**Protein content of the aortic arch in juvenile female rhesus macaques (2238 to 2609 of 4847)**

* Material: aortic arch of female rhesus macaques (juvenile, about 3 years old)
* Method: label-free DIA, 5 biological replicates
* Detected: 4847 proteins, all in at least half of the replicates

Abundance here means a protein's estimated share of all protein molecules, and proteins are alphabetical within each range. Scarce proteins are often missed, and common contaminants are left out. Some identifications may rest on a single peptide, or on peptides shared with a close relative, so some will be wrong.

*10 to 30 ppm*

| Id | Protein |
| --- | --- |
| A0A0H4LFQ9 | Immunglobulin light chain variable region |
| A0A1D5Q043 |  |
| A0A1D5Q2E5 |  |
| A0A1D5Q6L7 |  |
| A0A1D5Q851 |  |
| A0A1D5Q8D4 |  |
| A0A1D5QPX1 |  |
| A0A1D5R071 |  |
| A0A1D5R913 |  |
| A0A1D5RD96 |  |
| AASDHPPT | L-aminoadipate-semialdehyde dehydrogenase-phosphopantetheinyl transferase |
| ABCB8 | Mitochondrial potassium channel ATP-binding subunit |
| ABLIM3 | Actin binding LIM protein family member 3 |
| ACIN1 | Apoptotic chromatin condensation inducer in the nucleus |
| ACTL6A | Actin-like protein 6A |
| ALDH3B1 | Aldehyde dehydrogenase |
| ANKFY1 | Rabankyrin-5 |
| B4GALT1 | Beta-1,4-galactosyltransferase |
| C12orf23 | Transmembrane protein 263 |
| C1QBP | Complement component 1 Q subcomponent-binding protein, mitochondrial |
| CCDC124 | Coiled-coil domain containing 124 |
| CHI3L1 | Chitinase-3-like protein 1 |
| COMMD1 | COMM domain-containing protein 1 |
| CPSF7 | Cleavage and polyadenylation specificity factor subunit 7 |
| CREB1 | cAMP responsive element binding protein 1 |
| CUL1 | Cullin-1 |
| DIP2A | Disco interacting A |
| DPY19L1 | Dpy-19 like C-mannosyltransferase 1 |
| DUT | Deoxyuridine 5'-triphosphate nucleotidohydrolase |
| EGK_04922 | Secreted phosphoprotein 24 |
| EGK_06873 | Adrenal ferredoxin |
| EGK_07119 | Isobutyryl-CoA dehydrogenase, mitochondrial |
| EGK_08523 | Medium-chain acyl-CoA ligase ACSF2, mitochondrial |
| EGK_10735 | Apolipoprotein C-IV |
| EGK_17531 | Disintegrin and metalloproteinase domain-containing protein 10 |
| EPB41L3 | Erythrocyte membrane protein band 4.1 like 3 |
| EPM2AIP1 | EPM2A interacting protein 1 |
| ERC1 | ELKS/RAB6-interacting/CAST family member 1 |
| F6RJP2 |  |
| F6SCE9 |  |
| F6TZC2 |  |
| F6WYP5 |  |
| F6YRS3 | Ku domain-containing protein |
| F7AGC5 |  |
| F7FXC0 |  |
| F7HI13 |  |
| F7HQR3 |  |
| F7HRB8 |  |
| F7HSA4 |  |
| FAM114A1 | Family with sequence similarity 114 member A1 |
| FAM82A2 | Regulator of microtubule dynamics protein 3 |
| FECH | Ferrochelatase |
| FH | Fumarate hydratase, mitochondrial |
| FILIP1 | Filamin A interacting protein 1 |
| G7N9A1 |  |
| GABARAPL2 | Gamma-aminobutyric acid receptor-associated protein-like 2 |
| GALK2 | N-acetylgalactosamine kinase |
| GAPVD1 | GTPase-activating protein and VPS9 domain-containing protein 1 |
| GFRA1 | GDNF family receptor alpha-1 |
| GNL2 | Nucleolar GTP-binding protein 2 |
| HCFC1 | Host cell factor 1 |
| HSD17B4 | Peroxisomal multifunctional enzyme type 2 |
| HSDL2 | Hydroxysteroid dehydrogenase-like protein 2 |
| HUWE1 | E3 ubiquitin-protein ligase HUWE1 |
| IGF2 | Insulin-like growth factor 2 |
| ITSN1 | Intersectin-1 |
| KLC2 | Kinesin light chain |
| MACF1 | Microtubule-actin cross-linking factor 1 isoform a |
| METAP1 | Methionine aminopeptidase |
| MRC1 | Macrophage mannose receptor 1 |
| MRPS17 | Small ribosomal subunit protein uS17m |
| MYG1 | MYG1 exonuclease |
| NFIB | Nuclear factor 1 |
| NUDT21 | Cleavage and polyadenylation specificity factor subunit 5 |
| PAM | Peptidylglycine alpha-amidating monooxygenase |
| PDE3A | Phosphodiesterase |
| PDXDC1 | Pyridoxal-dependent decarboxylase domain-containing protein 1 |
| PNPO | Pyridoxine-5'-phosphate oxidase |
| PPM1A | Protein phosphatase 1A |
| PPP4C | Serine/threonine-protein phosphatase |
| PRPF31 | U4/U6 small nuclear ribonucleoprotein Prp31 |
| PTGFRN | Prostaglandin F2 receptor negative regulator |
| RAB1A | RAB1A, member RAS onco family |
| RABIF | Guanine nucleotide exchange factor MSS4 |
| SF3A1 | Splicing factor 3A subunit 1 |
| SRSF11 | Serine and arginine rich splicing factor 11 |
| TAOK1 | non-specific serine/threonine protein kinase |
| THUMPD1 | THUMP domain-containing protein 1 |
| TMLHE | Trimethyllysine dioxygenase, mitochondrial |
| TMX1 | Thioredoxin-related transmembrane protein 1 |
| TOP2B | DNA topoisomerase 2 |
| TPD52 | Tumor protein D52 |
| TRNT1 | CCA tRNA nucleotidyltransferase 1, mitochondrial |
| UBE2D1 | CDGSH iron-sulfur domain-containing protein 1 |
| UCP1 | Mitochondrial brown fat uncoupling protein 1 |
| WDR91 | WD repeat-containing protein 91 |
| ZC3H13 | Carboxypeptidase B2 |
| ZPR1 | Zinc finger protein ZPR1 |

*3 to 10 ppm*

| Id | Description |
| --- | --- |
| A0A1D5Q0S1 |  |
| A0A1D5Q2M3 |  |
| A0A1D5Q335 |  |
| A0A1D5Q3M7 |  |
| A0A1D5Q622 |  |
| A0A1D5Q6A8 |  |
| A0A1D5Q801 |  |
| A0A1D5QA53 |  |
| A0A1D5QB83 |  |
| A0A1D5QES7 |  |
| A0A1D5QFV6 |  |
| A0A1D5QGA5 |  |
| A0A1D5QIE9 |  |
| A0A1D5QM15 |  |
| A0A1D5QMG6 | Ig-like domain-containing protein |
| A0A1D5QPV5 |  |
| A0A1D5QSN9 |  |
| A0A1D5QU61 |  |
| A0A1D5QUJ1 |  |
| A0A1D5QVV4 |  |
| A0A1D5QWI3 |  |
| A0A1D5QY08 |  |
| A0A1D5QY25 |  |
| A0A1D5QYN4 |  |
| A0A1D5R3Q2 |  |
| A0A1D5R7L4 |  |
| A0A1D5RAS9 |  |
| A0A1D5RB93 |  |
| A0A1D5RCC5 |  |
| A0A1D5RD66 |  |
| A0A1D5REF1 |  |
| A0A1D5RG25 |  |
| A0A1D5RJP1 |  |
| A0A1D5RJY7 |  |
| A0A1D5RL49 |  |
| ACBD3 | Golgi resident protein GCP60 |
| ACSM3 | medium-chain acyl-CoA ligase |
| ACSS1 | Acetyl-coenzyme A synthetase |
| ADAMTSL4 | ADAMTS like 4 |
| ADIH | Adiponectin H |
| AKT1 | RAC-alpha serine/threonine-protein kinase |
| AKT1S1 | AKT1 substrate 1 |
| ALG5 | Dolichyl-phosphate beta-glucosyltransferase |
| ANO6 | Anoctamin |
| ANP32B | Acidic leucine-rich nuclear phosphoprotein 32 family member |
| ANTXR1 | Anthrax toxin receptor 1 |
| AP1M1 | Adaptor related protein complex 1 subunit mu 1 |
| AP3M2 | AP-3 complex subunit mu-2 |
| APEX1 | DNA repair nuclease/redox regulator APEX1 |
| APP | Amyloid-beta A4 protein |
| ARF5 | ADP-ribosylation factor |
| ARHGAP17 | Rho GTPase-activating protein 17 |
| ARHGEF1 | Rho guanine nucleotide exchange factor 1 |
| ARHGEF10L | Rho guanine nucleotide exchange factor 10-like protein |
| ARMC8 | Armadillo repeat-containing protein 8 |
| ARMCX1 | Armadillo repeat containing X-linked 1 |
| ARMT1 | Sugar phosphate phosphatase |
| ATP6AP1 | ATPase H+ transporting accessory protein 1 |
| ATP6V1G1 | V-type proton ATPase subunit G |
| BCLAF1 | BCL2 associated transcription factor 1 |
| BIN1 | Bridging integrator 1 |
| BPGM | Phosphoglycerate mutase |
| BTF3 | Transcription factor BTF3 |
| C1H1orf198 | Chromosome 1 C1orf198 homolog |
| C4BPB | Complement component 4 binding protein beta |
| CA5B | Carbonic anhydrase |
| CAD | Carbamoyl-phosphate synthetase 2, aspartate transcarbamylase, and dihydroorotase |
| CARM1 | Histone-arginine methyltransferase CARM1 |
| CCAR1 | Cell division cycle and apoptosis regulator protein 1 |
| CCS | Copper chaperone for superoxide dismutase |
| CD14 | Monocyte differentiation antigen CD14 |
| CD2AP | CD2 associated protein |
| CD36 | Platelet glycoprotein 4 |
| CDC42BPB | Serine/threonine-protein kinase MRCK beta |
| CDKN2C | Cyclin-dependent kinase 4 inhibitor C |
| CELF2 | CUGBP Elav-like family member 2 |
| CENPVL3 | Centromere protein V like 3 |
| CHMP4C | Charged multivesicular body protein 4C |
| CHPT1 | Cholinephosphotransferase 1 |
| CKAP4 | Cytoskeleton-associated protein 4 |
| COA6 | Cytochrome c oxidase assembly factor 6 homolog |
| COPS5 | COP9 signalosome complex subunit 5 |
| CPT1A | Carnitine O-palmitoyltransferase 1, liver isoform |
| CRBN | Protein cereblon |
| CRISPLD2 | Cysteine rich secretory protein LCCL domain containing 2 |
| CRYZ | Quinone oxidoreductase |
| CTBP1 | C-terminal-binding protein 1 |
| CTNNBL1 | Beta-catenin-like protein 1 |
| CYP4X1 | Cytochrome P450 4X1 |
| DCAF8 | Peroxisomal biogenesis factor 19 |
| DDX19A | RNA helicase |
| DHRS11 | Dehydrogenase/reductase SDR family member 11 |
| DNAJA2 | DnaJ homolog subfamily A member 2 |
| DPY30 | Protein dpy-30 homolog |
| DRG1 | Developmentally regulated GTP binding protein 1 |
| DRG2 | Developmentally-regulated GTP-binding protein 2 |
| DYRK1A | Dual specificity tyrosine-phosphorylation-regulated kinase 1A |
| ECHDC1 | Ethylmalonyl-CoA decarboxylase |
| EGK_00358 | Leucine zipper protein 1 |
| EGK_02423 | Lipopolysaccharide-binding protein |
| EGK_02838 | Ig-like domain-containing protein |
| EGK_03638 | LIM zinc-binding domain-containing protein |
| EGK_05020 | Peroxidasin |
| EGK_05556 | Ig-like domain-containing protein |
| EGK_06286 | Protein FAM180B |
| EGK_07445 | Uncharacterized protein |
| EGK_07904 | Osteomodulin |
| EGK_08067 | Kinesin-like protein KIF1C |
| EGK_08824 | Phosphoinositide phospholipase C |
| EGK_11721 | LIM domain-containing protein 1 |
| EGK_12043 | RING-box protein 2 |
| EGK_12814 | Copine-2 |
| EGK_12965 | AP-1 complex subunit gamma |
| EGK_14326 | Retinoic acid receptor responder protein 2 |
| EGK_14813 | Signal peptide, CUB and EGF-like domain-containing protein 3 |
| EGK_14818 | Ribosomal protein |
| EGK_18623 | Ig-like domain-containing protein |
| EGK_19037 | RPE-spondin |
| EGK_20075 | Factor VII-activating protease |
| EGK_21164 | Ig-like domain-containing protein |
| EGK_21470 | Cytochrome P450 family 4 subfamily X member 1 |
| EIF2B1 | Translation initiation factor eIF2B subunit alpha |
| EOGT | EGF domain-specific O-linked N-acetylglucosamine transferase |
| EPM2A | EPM2A glucan phosphatase, laforin |
| ETFDH | Electron transfer flavoprotein-ubiquinone oxidoreductase |
| EXOC4 | Exocyst complex component Sec8 |
| EXOC8 | Exocyst complex component 8 |
| F6QYY5 |  |
| F6RUW5 |  |
| F6S7L7 |  |
| F6SMR4 |  |
| F6SZ50 |  |
| F6UQ65 |  |
| F6W2W2 |  |
| F6W422 |  |
| F6YYY3 |  |
| F7CDQ0 |  |
| F7CKN8 |  |
| F7CZ30 |  |
| F7GLR3 |  |
| F7GSE6 |  |
| FBXL20 | F-box/LRR-repeat protein 2 |
| FKBP5 | peptidylprolyl isomerase |
| FN3KRP | protein-ribulosamine 3-kinase |
| FNBP1 | Formin binding protein 1 |
| FSTL1 | Follistatin-related protein 1 |
| G7N397 |  |
| G7NA88 |  |
| GFPT1 | Glutamine--fructose-6-phosphate aminotransferase [isomerizing] 1 |
| GHITM | Growth hormone-inducible transmembrane protein |
| GIMAP4 | GTPase, IMAP family member 4 |
| GIPC3 | GIPC PDZ domain containing family member 3 |
| GLB1 | Beta-galactosidase |
| GLYR1 | Cytokine-like nuclear factor N-PAC |
| GNPDA1 | Glucosamine-6-phosphate isomerase |
| GPD2 | Glycerol-3-phosphate dehydrogenase |
| GRN | Progranulin |
| GSTM4 | Glutathione S-transferase |
| GUK1 | Guanylate kinase |
| H2AC21 | Histone H2A |
| H9YVE1 |  |
| HARS2 | histidine--tRNA ligase |
| HBS1L | HBS1-like protein |
| HINT2 | Histidine triad nucleotide binding protein 2 |
| HNRNPA0 | Heterogeneous nuclear ribonucleoprotein A0 |
| HPCAL1 | Hippocalcin-like protein 1 |
| HSDL1 | Inactive hydroxysteroid dehydrogenase-like protein 1 |
| HSPA13 | Heat shock 70 kDa protein 13 |
| IARS2 | Isoleucine--tRNA ligase, mitochondrial |
| KIAA0754 | Uncharacterized protein KIAA0754 |
| KPNA1 | Importin subunit alpha |
| LOC100430319 | PZP alpha-2-macroglobulin like |
| LOC706710 | Large ribosomal subunit protein mL62 |
| LOC714514 | Complement C3 |
| LRRC40 | Leucine-rich repeat-containing protein 40 |
| LXN | Latexin |
| LYN | Tyrosine-protein kinase |
| MAFF | MAF bZIP transcription factor F |
| MAGED2 | MAGE family member D2 |
| ME2 | Malic enzyme |
| MGMT | Methylated-DNA--protein-cysteine methyltransferase |
| MICAL3 | F-actin monooxygenase |
| MMP14 | Matrix metalloproteinase-14 |
| MMUT | Methylmalonyl-CoA mutase, mitochondrial |
| MRI1 | Methylthioribose-1-phosphate isomerase |
| MRPL17 | Large ribosomal subunit protein bL17m |
| MRRF | Ribosome-recycling factor, mitochondrial |
| MTDH | Metadherin |
| MTR | Methionine synthase |
| MTUS2 | Microtubule associated scaffold protein 2 |
| MTX2 | Metaxin-2 |
| MYD88 | Myeloid differentiation primary response protein MyD88 |
| NAA15 | N-alpha-acetyltransferase 15, NatA auxiliary subunit |
| NAAA | N-acylethanolamine-hydrolyzing acid amidase |
| NAMPT | Nicotinamide phosphoribosyltransferase |
| NDRG1 | N-myc downstream regulated 1 |
| NDUFA9 | NADH dehydrogenase [ubiquinone] 1 alpha subcomplex subunit 9, mitochondrial |
| NFS1 | Cysteine desulfurase |
| NIBAN2 | Protein Niban 2 |
| NT5C3B | 5'-nucleotidase |
| PBLD | Phenazine biosynthesis-like domain-containing protein |
| PDIA5 | Protein disulfide-isomerase A5 |
| PDPR | Pyruvate dehydrogenase phosphatase regulatory subunit, mitochondrial |
| PGGHG | Protein-glucosylgalactosylhydroxylysine glucosidase |
| PGM3 | Phosphoacetylglucosamine mutase |
| PHYHIPL | Phytanoyl-CoA 2-hydroxylase interacting protein like |
| PIP4K2A | Phosphatidylinositol 5-phosphate 4-kinase type-2 alpha |
| PITRM1 | Presequence protease, mitochondrial |
| PLAA | Phospholipase A-2-activating protein |
| PLIN1 | Perilipin |
| PLIN4 | Perilipin 4 |
| POGLUT1 | Protein O-glucosyltransferase 1 |
| PPBP | C-X-C motif chemokine |
| PPIC | Peptidyl-prolyl cis-trans isomerase |
| PPIF | Peptidyl-prolyl cis-trans isomerase |
| PPP1R13L | Protein phosphatase 1 regulatory subunit 13 like |
| PPP1R2 | Protein phosphatase 1 regulatory inhibitor subunit 2 |
| PPP2R5A | Serine/threonine-protein phosphatase 2A 56 kDa regulatory subunit |
| PRKAG1 | 5'-AMP-activated protein kinase subunit gamma-1 |
| PROS1 | Vitamin K-dependent protein S |
| PSMC6 | 26S proteasome regulatory subunit 10B |
| PTCD2 | Pentatricopeptide repeat-containing protein 2, mitochondrial |
| PTER | N-acetyltaurine hydrolase |
| PTPN23 | Tyrosine-protein phosphatase non-receptor type 23 |
| PXDC1 | PX domain containing 1 |
| PXDN | Peroxidasin |
| Q9BDZ0 | Elastin |
| RAB11FIP5 | Rab11 family-interacting protein 5 |
| RAB4A | Ras-related protein Rab-4 |
| RAB9A | small monomeric GTPase |
| RABGGTA | Geranylgeranyl transferase type-2 subunit alpha |
| RABL6 | RAB, member RAS onco family like 6 |
| RAD50 | DNA repair protein RAD50 |
| RBPMS2 | RNA binding protein, mRNA processing factor 2 |
| RCN1 | Reticulocalbin-1 |
| RHEB | GTP-binding protein Rheb |
| RMDN1 | Regulator of microtubule dynamics protein 1 |
| RUFY1 | RUN and FYVE domain-containing protein 1 |
| RUSF1 | RUS family member 1 |
| SCAMP3 | Secretory carrier-associated membrane protein |
| SEC61B | Protein transport protein Sec61 subunit beta |
| SEPTIN6 | Septin |
| SERPINA6 | Corticosteroid-binding globulin |
| SLC25A10 | Mitochondrial dicarboxylate carrier |
| SNAP23 | Synaptosomal-associated protein |
| SNCG | Gamma-synuclein |
| SNRPE | Small nuclear ribonucleoprotein E |
| SNX27 | Sorting nexin-27 |
| SPRYD7 | SPRY domain-containing protein 7 |
| SPTA1 | Spectrin alpha chain, erythrocytic 1 |
| SRPRB | Signal recognition particle receptor subunit beta |
| STAM | Signal transducing adapter molecule 1 |
| STK38L | non-specific serine/threonine protein kinase |
| STX4 | Syntaxin-4 |
| SUN1 | SUN domain-containing protein 1 isoform a |
| SUPT16H | FACT complex subunit |
| TARDBP | TAR DNA-binding protein 43 |
| TBC1D24 | N-acetylglucosamine-6-phosphate deacetylase |
| TBC1D9B | TBC1 domain family member 9B |
| TBCD | Tubulin-specific chaperone D |
| TIAL1 | Nucleolysin TIAR |
| TMED4 | Transmembrane emp24 domain-containing protein 4 |
| TMEM160 | Transmembrane protein 160 |
| TPRKB | EKC/KEOPS complex subunit TPRKB |
| TRIM25 | E3 ubiquitin/ISG15 ligase TRIM25 |
| TRPM4 | Transient receptor potential cation channel subfamily M member 4 |
| UAP1 | UDP-N-acetylhexosamine pyrophosphorylase |
| USP4 | Ubiquitin carboxyl-terminal hydrolase |
| VPS25 | Vacuolar protein-sorting-associated protein 25 |
| W5QVR7 | Complement factor H-related 3-like protein |
| WARS2 | Tryptophan--tRNA ligase, mitochondrial |
| WDR44 | WD repeat-containing protein 44 |
| ZADH2 | 15-oxoprostaglandin 13-reductase |
| ZMPSTE24 | CAAX prenyl protease |